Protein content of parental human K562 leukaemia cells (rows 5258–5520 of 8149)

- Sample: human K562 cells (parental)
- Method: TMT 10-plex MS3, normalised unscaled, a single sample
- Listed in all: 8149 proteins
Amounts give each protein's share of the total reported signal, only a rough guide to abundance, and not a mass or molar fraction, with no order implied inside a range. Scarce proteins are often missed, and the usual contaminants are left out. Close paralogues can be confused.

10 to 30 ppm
{"gene name": "ABCC5", "accession": "O15440"}
{"gene name": "ABCD1", "accession": "P33897"}
{"gene name": "ACAD10", "accession": "Q6JQN1"}
{"gene name": "ACAD8", "accession": "Q9UKU7"}
{"gene name": "ACSL5", "accession": "Q9ULC5"}
{"gene name": "AKT1S1", "accession": "Q96B36"}
{"gene name": "ALAD", "accession": "P13716"}
{"gene name": "ALOX5", "accession": "P09917"}
{"gene name": "AMMECR1", "accession": "Q9Y4X0"}
{"gene name": "AMPD3", "accession": "Q01432"}
{"gene name": "AP1G2", "accession": "O75843"}
{"gene name": "AP4B1", "accession": "Q9Y6B7"}
{"gene name": "ARHGAP30", "accession": "Q7Z6I6"}
{"gene name": "ASCC1", "accession": "Q8N9N2"}
{"gene name": "ATG101", "accession": "Q9BSB4"}
{"gene name": "ATG13", "accession": "O75143"}
{"gene name": "ATP23", "accession": "Q9Y6H3"}
{"gene name": "ATP5MD", "accession": "GENCDS_ENST00000369811.5"}
{"gene name": "ATP8A1", "accession": "Q9Y2Q0"}
{"gene name": "ATP9B", "accession": "O43861"}
{"gene name": "ATRN", "accession": "O75882"}
{"gene name": "BCL7B", "accession": "Q9BQE9"}
{"gene name": "BCL9L", "accession": "Q86UU0"}
{"gene name": "BDH2", "accession": "Q9BUT1"}
{"gene name": "BLOC1S2", "accession": "Q6QNY1"}
{"gene name": "BORCS5", "accession": "Q969J3"}
{"gene name": "BRCA2", "accession": "P51587"}
{"gene name": "BTBD7", "accession": "Q9P203"}
{"gene name": "C17orf62", "accession": "GENCDS_ENST00000577732.5"}
{"gene name": "C1orf50", "accession": "Q9BV19"}
{"gene name": "CALCOCO1", "accession": "Q9P1Z2"}
{"gene name": "CAMK1D", "accession": "Q8IU85"}
{"gene name": "CBFA2T2", "accession": "O43439"}
{"gene name": "CDC6", "accession": "Q99741"}
{"gene name": "CDK16", "accession": "Q00536"}
{"gene name": "CDK2AP1", "accession": "O14519"}
{"gene name": "CDK8", "accession": "P49336"}
{"gene name": "CDKN2AIPNL", "accession": "Q96HQ2"}
{"gene name": "CDKN2C", "accession": "P42773"}
{"gene name": "CDT1", "accession": "Q9H211"}
{"gene name": "CEBPB", "accession": "P17676"}
{"gene name": "CENPN", "accession": "Q96H22"}
{"gene name": "CENPP", "accession": "Q6IPU0"}
{"gene name": "CENPS", "accession": "Q8N2Z9"}
{"gene name": "CEP76", "accession": "Q8TAP6"}
{"gene name": "CEP85L", "accession": "Q5SZL2"}
{"gene name": "CERS2", "accession": "Q96G23"}
{"gene name": "CHAC2", "accession": "Q8WUX2"}
{"gene name": "COL18A1", "accession": "P39060"}
{"gene name": "COMMD1", "accession": "Q8N668"}
{"gene name": "COMMD6", "accession": "Q7Z4G1"}
{"gene name": "COQ3", "accession": "Q9NZJ6"}
{"gene name": "COQ8B", "accession": "Q96D53"}
{"gene name": "COX18", "accession": "Q8N8Q8"}
{"gene name": "COX20", "accession": "Q5RI15"}
{"gene name": "D2HGDH", "accession": "Q8N465"}
{"gene name": "DAGLB", "accession": "Q8NCG7"}
{"gene name": "DAPK3", "accession": "O43293"}
{"gene name": "DBF4", "accession": "Q9UBU7"}
{"gene name": "DCAF11", "accession": "Q8TEB1"}
{"gene name": "DCAF16", "accession": "Q9NXF7"}
{"gene name": "DDA1", "accession": "Q9BW61"}
{"gene name": "DERL1", "accession": "Q9BUN8"}
{"gene name": "DESI1", "accession": "Q6ICB0"}
{"gene name": "DGKH", "accession": "Q86XP1"}
{"gene name": "DMTN", "accession": "Q08495"}
{"gene name": "DPAGT1", "accession": "Q9H3H5"}
{"gene name": "DUSP23", "accession": "Q9BVJ7"}
{"gene name": "EDARADD", "accession": "Q8WWZ3"}
{"gene name": "EDRF1", "accession": "Q3B7T1"}
{"gene name": "EEF1AKMT2", "accession": "Q5JPI9"}
{"gene name": "EI24", "accession": "O14681"}
{"gene name": "ELF2", "accession": "Q15723"}
{"gene name": "ENGASE", "accession": "Q8NFI3"}
{"gene name": "ENO3", "accession": "P13929"}
{"gene name": "ERICH1", "accession": "Q86X53"}
{"gene name": "EXT2", "accession": "Q93063"}
{"gene name": "FAM111A", "accession": "Q96PZ2"}
{"gene name": "FAM160A2", "accession": "GENCDS_ENST00000265978.8"}
{"gene name": "FAM32A", "accession": "Q9Y421"}
{"gene name": "FAM96A", "accession": "GENCDS_ENST00000300030.7"}
{"gene name": "FAM96B", "accession": "GENCDS_ENST00000422424.6"}
{"gene name": "FASTKD3", "accession": "Q14CZ7"}
{"gene name": "FBXO11", "accession": "Q86XK2"}
{"gene name": "FBXO9", "accession": "Q9UK97"}
{"gene name": "FCHSD1", "accession": "Q86WN1"}
{"gene name": "FKBP7", "accession": "Q9Y680"}
{"gene name": "FLVCR1", "accession": "Q9Y5Y0"}
{"gene name": "FRRS1", "accession": "Q6ZNA5"}
{"gene name": "FUK", "accession": "GENCDS_ENST00000378912.6"}
{"gene name": "GATM", "accession": "P50440"}
{"gene name": "GEMIN8", "accession": "Q9NWZ8"}
{"gene name": "GLB1L2", "accession": "Q8IW92"}
{"gene name": "GLRX2", "accession": "Q9NS18"}
{"gene name": "GLUD2", "accession": "P49448"}
{"gene name": "GNG5", "accession": "P63218"}
{"gene name": "GSKIP", "accession": "Q9P0R6"}
{"gene name": "GSTM3", "accession": "P21266"}
{"gene name": "H6PD", "accession": "O95479"}
{"gene name": "HAUS2", "accession": "Q9NVX0"}
{"gene name": "HEATR5A", "accession": "Q86XA9"}
{"gene name": "HOOK2", "accession": "Q96ED9"}
{"gene name": "IFIT1", "accession": "P09914"}
{"gene name": "IGSF3", "accession": "O75054"}
{"gene name": "IGSF8", "accession": "Q969P0"}
{"gene name": "IP6K1", "accession": "Q92551"}
{"gene name": "IRF2", "accession": "P14316"}
{"gene name": "IRF4", "accession": "Q15306"}
{"gene name": "ISCA1", "accession": "Q9BUE6"}
{"gene name": "ITGA4", "accession": "P13612"}
{"gene name": "ITGA6", "accession": "P23229"}
{"gene name": "ITM2C", "accession": "Q9NQX7"}
{"gene name": "KBTBD8", "accession": "Q8NFY9"}
{"gene name": "KCTD15", "accession": "Q96SI1"}
{"gene name": "KIAA2013", "accession": "Q8IYS2"}
{"gene name": "KIFAP3", "accession": "Q92845"}
{"gene name": "KMT2E", "accession": "Q8IZD2"}
{"gene name": "KMT5C", "accession": "Q86Y97"}
{"gene name": "L3MBTL3", "accession": "Q96JM7"}
{"gene name": "LAMP1", "accession": "P11279"}
{"gene name": "LATS1", "accession": "O95835"}
{"gene name": "LEF1", "accession": "Q9UJU2"}
{"gene name": "LENG1", "accession": "Q96BZ8"}
{"gene name": "LRCH1", "accession": "Q9Y2L9"}
{"gene name": "LRRC8B", "accession": "Q6P9F7"}
{"gene name": "LYRM4", "accession": "Q9HD34"}
{"gene name": "MAGED1", "accession": "Q9Y5V3"}
{"gene name": "MAP3K3", "accession": "Q99759"}
{"gene name": "MAPKAPK5", "accession": "Q8IW41"}
{"gene name": "MCM8", "accession": "Q9UJA3"}
{"gene name": "MDP1", "accession": "Q86V88"}
{"gene name": "MED28", "accession": "Q9H204"}
{"gene name": "MED29", "accession": "Q9NX70"}
{"gene name": "MED7", "accession": "O43513"}
{"gene name": "MEIS1", "accession": "O00470"}
{"gene name": "MFF", "accession": "Q9GZY8"}
{"gene name": "MFSD10", "accession": "Q14728"}
{"gene name": "MITD1", "accession": "Q8WV92"}
{"gene name": "MITF", "accession": "O75030"}
{"gene name": "MLYCD", "accession": "O95822"}
{"gene name": "MRM1", "accession": "Q6IN84"}
{"gene name": "MRPL35", "accession": "Q9NZE8"}
{"gene name": "MRPL42", "accession": "Q9Y6G3"}
{"gene name": "MRPS16", "accession": "Q9Y3D3"}
{"gene name": "MTERF4", "accession": "Q7Z6M4"}
{"gene name": "NAGLU", "accession": "P54802"}
{"gene name": "NDFIP1", "accession": "Q9BT67"}
{"gene name": "NECAP1", "accession": "Q8NC96"}
{"gene name": "NEK4", "accession": "P51957"}
{"gene name": "NFATC2IP", "accession": "Q8NCF5"}
{"gene name": "NFYA", "accession": "P23511"}
{"gene name": "NFYB", "accession": "P25208"}
{"gene name": "NGRN", "accession": "Q9NPE2"}
{"gene name": "NOCT", "accession": "Q9UK39"}
{"gene name": "NOL12", "accession": "Q9UGY1"}
{"gene name": "NRM", "accession": "Q8IXM6"}
{"gene name": "NTHL1", "accession": "P78549"}
{"gene name": "PDCD7", "accession": "Q8N8D1"}
{"gene name": "PEX6", "accession": "Q13608"}
{"gene name": "PHYH", "accession": "O14832"}
{"gene name": "PIAS1", "accession": "O75925"}
{"gene name": "PIGA", "accession": "P37287"}
{"gene name": "PIK3AP1", "accession": "Q6ZUJ8"}
{"gene name": "PIK3C2B", "accession": "O00750"}
{"gene name": "PIM1", "accession": "P11309"}
{"gene name": "PIP4P1", "accession": "Q86T03"}
{"gene name": "PM20D2", "accession": "Q8IYS1"}
{"gene name": "PNMA8A", "accession": "Q86V59"}
{"gene name": "PPM1E", "accession": "Q8WY54"}
{"gene name": "PPP1R13L", "accession": "Q8WUF5"}
{"gene name": "PPP1R14B", "accession": "Q96C90"}
{"gene name": "PRKACB", "accession": "P22694"}
{"gene name": "PRKAR1B", "accession": "P31321"}
{"gene name": "PRKCE", "accession": "Q02156"}
{"gene name": "PRTFDC1", "accession": "Q9NRG1"}
{"gene name": "PSMB9", "accession": "P28065"}
{"gene name": "PTTG1", "accession": "O95997"}
{"gene name": "PYCR3", "accession": "Q53H96"}
{"gene name": "R3HCC1", "accession": "Q9Y3T6"}
{"gene name": "RAB4B-EGLN2", "accession": "GENCDS_ENST00000594136.2"}
{"gene name": "RANBP6", "accession": "O60518"}
{"gene name": "RBL1", "accession": "P28749"}
{"gene name": "RFTN1", "accession": "Q14699"}
{"gene name": "RHAG", "accession": "Q02094"}
{"gene name": "RIMS3", "accession": "Q9UJD0"}
{"gene name": "RNF167", "accession": "Q9H6Y7"}
{"gene name": "RNF220", "accession": "Q5VTB9"}
{"gene name": "RPS6KA4", "accession": "O75676"}
{"gene name": "RRM2B", "accession": "Q7LG56"}
{"gene name": "RUBCN", "accession": "Q92622"}
{"gene name": "RUNX1", "accession": "Q01196"}
{"gene name": "SAP30", "accession": "O75446"}
{"gene name": "SCRN2", "accession": "Q96FV2"}
{"gene name": "SEPSECS", "accession": "Q9HD40"}
{"gene name": "SETD7", "accession": "Q8WTS6"}
{"gene name": "SGMS1", "accession": "Q86VZ5"}
{"gene name": "SH3BP5L", "accession": "Q7L8J4"}
{"gene name": "SH3GL3", "accession": "Q99963"}
{"gene name": "SHARPIN", "accession": "Q9H0F6"}
{"gene name": "SIAE", "accession": "Q9HAT2"}
{"gene name": "SLC12A9", "accession": "Q9BXP2"}
{"gene name": "SLC25A17", "accession": "O43808"}
{"gene name": "SLC2A1", "accession": "P11166"}
{"gene name": "SLC43A1", "accession": "O75387"}
{"gene name": "SMAD1", "accession": "Q15797"}
{"gene name": "SNX29", "accession": "Q8TEQ0"}
{"gene name": "SORL1", "accession": "Q92673"}
{"gene name": "SRC", "accession": "P12931"}
{"gene name": "SS18", "accession": "Q15532"}
{"gene name": "SSBP3", "accession": "Q9BWW4"}
{"gene name": "STARD3", "accession": "Q14849"}
{"gene name": "STARD3NL", "accession": "O95772"}
{"gene name": "STARD7", "accession": "Q9NQZ5"}
{"gene name": "STYX", "accession": "Q8WUJ0"}
{"gene name": "SUV39H2", "accession": "Q9H5I1"}
{"gene name": "SYVN1", "accession": "Q86TM6"}
{"gene name": "SZRD1", "accession": "Q7Z422"}
{"gene name": "TCP11L1", "accession": "Q9NUJ3"}
{"gene name": "TJAP1", "accession": "Q5JTD0"}
{"gene name": "TMA7", "accession": "Q9Y2S6"}
{"gene name": "TMEM131L", "accession": "A2VDJ0"}
{"gene name": "TMEM161A", "accession": "Q9NX61"}
{"gene name": "TMEM205", "accession": "Q6UW68"}
{"gene name": "TMEM222", "accession": "Q9H0R3"}
{"gene name": "TMEM41A", "accession": "Q96HV5"}
{"gene name": "TMEM68", "accession": "Q96MH6"}
{"gene name": "TMLHE", "accession": "Q9NVH6"}
{"gene name": "TMUB1", "accession": "Q9BVT8"}
{"gene name": "TMX4", "accession": "Q9H1E5"}
{"gene name": "TNFAIP8", "accession": "O95379"}
{"gene name": "TNRC6A", "accession": "Q8NDV7"}
{"gene name": "TOR1B", "accession": "O14657"}
{"gene name": "TRADD", "accession": "Q15628"}
{"gene name": "TRAPPC1", "accession": "Q9Y5R8"}
{"gene name": "TRAPPC6A", "accession": "O75865"}
{"gene name": "TRIM22", "accession": "Q8IYM9"}
{"gene name": "TRIM26", "accession": "Q12899"}
{"gene name": "TRIM58", "accession": "Q8NG06"}
{"gene name": "TROAP", "accession": "Q12815"}
{"gene name": "TRPC4AP", "accession": "Q8TEL6"}
{"gene name": "TRUB2", "accession": "O95900"}
{"gene name": "TSPAN14", "accession": "Q8NG11"}
{"gene name": "TUBGCP6", "accession": "Q96RT7"}
{"gene name": "TYW3", "accession": "Q6IPR3"}
{"gene name": "UBE2F", "accession": "Q969M7"}
{"gene name": "UBL5", "accession": "Q9BZL1"}
{"gene name": "UCKL1", "accession": "Q9NWZ5"}
{"gene name": "UPF3A", "accession": "Q9H1J1"}
{"gene name": "USP38", "accession": "Q8NB14"}
{"gene name": "WDR45B", "accession": "Q5MNZ6"}
{"gene name": "WDR73", "accession": "Q6P4I2"}
{"gene name": "WNK4", "accession": "Q96J92"}
{"gene name": "XK", "accession": "P51811"}
{"gene name": "XPA", "accession": "P23025"}
{"gene name": "ZBTB17", "accession": "Q13105"}
{"gene name": "ZC2HC1A", "accession": "Q96GY0"}
{"gene name": "ZCCHC4", "accession": "Q9H5U6"}
{"gene name": "ZFAND6", "accession": "Q6FIF0"}
{"gene name": "ZKSCAN1", "accession": "P17029"}
{"gene name": "ZNF277", "accession": "Q9NRM2"}
{"gene name": "ZNF512B", "accession": "Q96KM6"}
{"gene name": "ZNF627", "accession": "Q7L945"}
{"gene name": "ZNF668", "accession": "Q96K58"}